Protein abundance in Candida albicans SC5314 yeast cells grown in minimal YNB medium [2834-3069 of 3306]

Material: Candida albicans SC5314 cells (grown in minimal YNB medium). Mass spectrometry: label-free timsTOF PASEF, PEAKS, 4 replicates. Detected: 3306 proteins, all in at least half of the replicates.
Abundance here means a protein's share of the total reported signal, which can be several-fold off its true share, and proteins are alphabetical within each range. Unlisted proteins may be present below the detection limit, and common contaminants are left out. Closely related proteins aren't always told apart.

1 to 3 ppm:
- AAH1, Adenine deaminase
- ALG13, UDP-N-acetylglucosamine transferase subunit ALG13
- ANT1, Mitochondrial thiamine pyrophosphate carrier 1
- APL5, AP-3 complex subunit delta
- ATP25, ATPase synthesis protein 25, mitochondrial
- AXL2, Axl2p
- BMT3, Beta-mannosyltransferase 3
- BMT6, Beta-mannosyltransferase 6
- BNI4, Bni4p
- BTS1, Farnesyltranstransferase
- CAALFM_C403080WA, Spindle pole body spacer protein SPC110
- CDC50, Aminophospholipid translocase regulatory protein
- CEM1, 3-oxoacyl-[acyl-carrier-protein] synthase
- CHA1, L-serine ammonia-lyase
- CHR1, ATP-dependent RNA helicase CHR1
- CLP1, mRNA cleavage and polyadenylation factor CLP1
- CNH1, Cnh1p
- COG6, Conserved oligomeric Golgi complex subunit 6
- COX15, Cox15p
- CRL1, Rho family GTPase
- CSO99, Cso99p
- CTF1, Ctf1p
- DAP1, Dap1p
- DCR1, Ribonuclease III
- DPH1, 2-(3-amino-3-carboxypropyl)histidine synthase subunit 1
- DUG3, Glutamine amidotransferase subunit
- EAF3, Chromatin modification-related protein EAF3
- ECM14, Putative metallocarboxypeptidase
- ECM39, Mannosyltransferase
- EPT1, Bifunctional diacylglycerol cholinephosphotransferase/ethanolaminephosphotransferase
- ERG2, C-8 sterol isomerase ERG2
- EST1, Est1p
- FEN1, Elongation of fatty acids protein
- FKH2, Fork-head transcriptional regulator 2
- FLC1, Putative flavin adenine dinucleotide transporter
- FRE30, Fre30p
- GAC1, Protein phosphatase regulator
- GAL102, Gal102p
- GCN2, non-specific serine/threonine protein kinase
- GIG1, N-acetylglucosamine-induced protein 1
- GIT3, Major glycerophosphoinositol permease GIT3
- GPI7, GPI ethanolamine phosphate transferase 2
- GRR1, SCF ubiquitin ligase complex subunit
- HER2, Glutamyl-tRNA(Gln) amidotransferase subunit A, mitochondrial
- HHT3, Histone H3.3
- HNM1, Hnm1p
- HRT1, SCF ubiquitin ligase complex subunit
- IPI1, Pre-rRNA-processing protein IPI1-1
- JEM1, Jem1p
- KCS1, Kinase
- KIC1, Putative serine/threonine protein kinase
- KIN28, [RNA-polymerase]-subunit kinase
- LCL2, Long chronological lifespan protein 2
- LPT1, Lysophospholipid acyltransferase
- MDL2, Mdl2p
- MEA1, Mea1p
- MED15, Mediator of RNA polymerase II transcription subunit 15
- MED19, Mediator of RNA polymerase II transcription subunit 19
- MED5, Mediator of RNA polymerase II transcription subunit 5
- MFG1, Morphogenetic regulator of filamentous growth protein 1
- MGM1, Dynamin-related GTPase
- MIG1, Transcription factor
- MMS21, SUMO ligase
- MNN10, Alpha-1,6-mannosyltransferase
- MNN21, Alpha-1,2-mannosyltransferase MNN21
- MNN24, Alpha-1,2-mannosyltransferase MNN24
- MRH4, ATP-dependent RNA helicase MRH4, mitochondrial
- MSU1, Msu1p
- MUC1, Muc1p
- NAA20, Peptide alpha-N-acetyltransferase complex B subunit
- NAT2, Nat2p
- NAT5, Peptide alpha-N-acetyltransferase subunit
- NCE4, Nce4p
- NCS6, Cytoplasmic tRNA 2-thiolation protein 1
- NGG1, Histone acetyltransferase
- NMD4, Nonsense-mediated decay protein 4
- NOP8, Nop8p
- NUT2, Mediator of RNA polymerase II transcription subunit 10
- OCH1, Initiation-specific alpha-1,6-mannosyltransferase
- OCT1, Mitochondrial intermediate peptidase
- orf19.10035, Peptidylprolyl isomerase
- orf19.10135, rRNA (Cytosine-C5-)-methyltransferase
- orf19.10165, EF-hand domain-containing protein
- orf19.10191, Elongator complex protein 5
- orf19.10192, GPI-anchor transamidase subunit
- orf19.10213, ER membrane protein complex subunit 6
- orf19.10314, DNA polymerase alpha subunit B
- orf19.10344, Rab-GAP TBC domain-containing protein
- orf19.10376, DNA helicase
- orf19.10450, Ubiquitin thioesterase OTU1
- orf19.10528, Octanoyltransferase
- orf19.10675, Dopey_N domain-containing protein
- orf19.10678, GPN-loop GTPase 2
- orf19.10820, YKR005Cp-like protein
- orf19.10861, CIA30 domain-containing protein
- orf19.11065, CAF1C_H4-bd domain-containing protein
- orf19.11098, MINDY_DUB domain-containing protein
- orf19.11128, C2H2-type domain-containing protein
- orf19.11208, rRNA-binding ribosome biosynthesis protein
- orf19.11307, Suppressor of lethality of KEX2 GAS1 double null mutant protein 1
- orf19.11335, Serine/threonine protein kinase
- orf19.11474, Putative lipase
- orf19.11488, Putative dephospho-CoA kinase
- orf19.11543, DUF218 domain-containing protein
- orf19.11620, ABC1 domain-containing protein
- orf19.11643, Uncharacterized protein
- orf19.11647, ATPase_2 domain-containing protein
- orf19.11679, Nucleoporin NDC1
- orf19.11704, Polyphosphatase
- orf19.11740, Endonuclease III
- orf19.11836, DUF4536 domain-containing protein
- orf19.12058, Polyamine oxidase
- orf19.12087, Peptide alpha-N-acetyltransferase
- orf19.12129, Pre-mRNA splicing factor
- orf19.12189, Frequenin
- orf19.12243, Basic amino acid transporter
- orf19.12360, WGS project CCBQ000000000 data, contig 00015
- orf19.12532, Ribosomal RNA-processing protein 17
- orf19.12556, CMP/dCMP-type deaminase domain-containing protein
- orf19.12723, Leucine-rich repeat containing protein
- orf19.12852, Golgi transport complex subunit
- orf19.12910, DUF202 domain-containing protein
- orf19.13054, Methylglyoxal reductase (NADPH-dependent)
- orf19.13571, Protein arginine methyltransferase NDUFAF7
- orf19.13801, 3,2-trans-enoyl-CoA isomerase
- orf19.13948, DUF2470 domain-containing protein
- orf19.13991, Histidinol-phosphatase
- orf19.14110, Putative helicase
- orf19.14158, Enoyl reductase (ER) domain-containing protein
- orf19.14185, TAFII28 domain-containing protein
- orf19.1984, Protein kinase domain-containing protein
- orf19.3932.1, RRM domain-containing protein
- orf19.4191.1, HECT-type E3 ubiquitin transferase
- orf19.5394.1, Mitochondrial protein PET191
- orf19.5680, Usp domain-containing protein
- orf19.5684, Mitochondrial 54S ribosomal protein YmL38/YmL34
- orf19.6008.4, 50S ribosomal protein L35
- orf19.6225.1, PET117 cytochrome c oxidase chaperone
- orf19.6979, DUF21-domain-containing protein
- orf19.6984, Aa_trans domain-containing protein
- orf19.7184, Vacuolar protein sorting-associated protein 55
- orf19.7198, CCR4-NOT core subunit
- orf19.7260, Aldo_ket_red domain-containing protein
- orf19.7316, Phytanoyl-CoA dioxygenase
- orf19.7347, E2 ubiquitin-conjugating protein
- orf19.7444, TFIIH complex subunit
- orf19.7460, tRNA:m(4)X modification enzyme TRM13
- orf19.7527, WD_REPEATS_REGION domain-containing protein
- orf19.7589, ER membrane protein complex subunit 10
- orf19.7598, AHC1-like C2H2 zinc-finger domain-containing protein
- orf19.7604, Trs120-domain-containing protein
- orf19.7713, Mitochondrial metal transporter 2
- orf19.7716, PAQR-type receptor
- orf19.7824, SUN domain-containing protein
- orf19.7848, DUF2433 domain-containing protein
- orf19.7896, Cyclin-domain-containing protein
- orf19.7899, Cytokin_check_N domain-containing protein
- orf19.7987, Aminopeptidase
- orf19.8073, DNA-directed RNA polymerase III subunit
- orf19.8075, WGS project CCBQ000000000 data, contig 00015
- orf19.8115, Centrin
- orf19.8170, Uncharacterized protein
- orf19.8173, Palmitoyl-protein thioesterase 1
- orf19.8174, Fe2OG dioxygenase domain-containing protein
- orf19.8224, S-adenosylmethionine-dependent methyltransferase
- orf19.8255, J domain-containing protein
- orf19.8302, CID domain-containing protein
- orf19.8311, Peroxin-20
- orf19.8348, SWIB domain-containing protein
- orf19.8428, Rpd3L histone deacetylase complex subunit
- orf19.8463, Phosphoprotein phosphatase
- orf19.8470, Amidase
- orf19.8483, MIF4G-domain-containing protein
- orf19.8626, AP complex subunit sigma
- orf19.8636, Cytochrome b5 heme-binding domain-containing protein
- orf19.8684, NFACT-R_1 domain-containing protein
- orf19.8793, Mcp5_PH domain-containing protein
- orf19.8864, Myb domain-containing protein
- orf19.8961, VHS domain-containing protein
- orf19.8964, t-SNARE coiled-coil homology domain-containing protein
- orf19.9032, General transcription and DNA repair factor IIH
- orf19.9040, N-acetyltransferase domain-containing protein
- orf19.9108, Uncharacterized protein
- orf19.9192, Non-specific serine/threonine protein kinase
- orf19.9265, Phosphatidate phosphatase
- orf19.9343, Putative pantetheine-phosphate adenylyltransferase
- orf19.9428, NADH:ubiquinone oxidoreductase 20.1kD subunit
- orf19.9489, Pex24p domain-containing protein
- orf19.9585, Ragulator complex protein LAMTOR1
- orf19.9613, Protein-lysine N-methyltransferase
- orf19.9615, J domain-containing protein
- orf19.9713, Ribosome biosynthesis protein
- orf19.9726, Peflin
- orf19.9773, KxDL homolog
- orf19.9914, V-type ATPase assembly factor PKR1
- orf19.9927, zf-C2HC5 domain-containing protein
- orf19.9935, J protein JJJ1
- PDR17, SEC14 homolog 3
- PET127, Pet127p
- PHO4, Phosphate-sensing transcription factor
- PHO87, SPX domain-containing inorganic phosphate transporter
- POL2, DNA polymerase epsilon catalytic subunit
- POM152, Pom152p
- POS5, NADH kinase
- PPM1, Leucine carboxyl methyltransferase 1
- PRP8, U4/U6-U5 snRNP complex subunit
- PSD2, Phosphatidylserine decarboxylase proenzyme 2
- RAD3, General transcription and DNA repair factor IIH helicase subunit XPD
- RGT1, Rgt1p
- RIM101, pH-response transcription factor pacC/RIM101
- ROB1, Transcription factor ROB1
- RSE1, Pre-mRNA-splicing factor RSE1
- RTG1, Rtg1p
- RTG3, Rtg3p
- RTT102, Anaphase-promoting complex subunit 13
- RTT109, Histone acetyltransferase RTT109
- SEF1, Transcriptional regulatory protein SEF1
- SHE9, Sensitive to high expression protein 9 homolog, mitochondrial
- SHO1, High osmolarity signaling protein SHO1
- SHY1, SURF1-like protein
- SKY1, Serine/threonine protein kinase
- TAF12L, TFIID_20kDa domain-containing protein
- TAF145, Taf145p
- THG1, tRNA(His) guanylyltransferase
- TIP20, Tip20p
- TIP41, Tip41p
- TLO11, Tlo11p
- TRI1, SWIB/MDM2 domain-containing protein
- TRS33, Trs33p
- UGA11, 4-aminobutyrate aminotransferase
- VAC7, Vac7p
- VPS20, ESCRT-III subunit protein
- VPS23, Ubiquitin-binding ESCRT-I subunit protein
- VPS24, ESCRT-III subunit protein
- VPS52, Vps52p
- ZCF29